alad – Delta-aminolevulinic acid dehydratase, Danio rerio [Q568L9]

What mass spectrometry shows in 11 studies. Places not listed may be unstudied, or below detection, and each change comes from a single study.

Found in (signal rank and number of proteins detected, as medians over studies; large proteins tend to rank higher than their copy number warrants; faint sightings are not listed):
• gastrointestinal tract — #82 of 1700 (1 study)
• gut — #130 of 480 (1 study)
• atrium — #520 of 5300 (1 study)
• ventricle — #660 of 5000 (1 study)
• PAC2 cells — #790 of 6400 (1 study)
• larval trunk — #1300 of 5700 (1 study)
• eye — #1100 of 2700 (1 study)
• liver — #1500 of 5200 (1 study)
• sperm — #1600 of 4700 (1 study)
• larva — #1400 of 3700 (2 studies, 780 to 2100)

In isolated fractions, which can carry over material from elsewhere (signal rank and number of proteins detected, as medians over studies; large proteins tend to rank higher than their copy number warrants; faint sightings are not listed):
• lens, cortex — #190 of 1600 (1 study)